**Os08g0407200 protein (P0453D01.16-1), Oryza sativa**

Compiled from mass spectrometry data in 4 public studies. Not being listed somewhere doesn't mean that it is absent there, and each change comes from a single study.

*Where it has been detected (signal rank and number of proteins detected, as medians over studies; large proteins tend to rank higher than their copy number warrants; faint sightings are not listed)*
  leaf | #2400 of 7800 (3 studies, 2300 to 3200)
  seedling | #2600 of 4200 (1 study)

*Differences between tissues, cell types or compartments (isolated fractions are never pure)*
  seed vs leaf — Oryza sativa — 3.6-fold lower (n=3)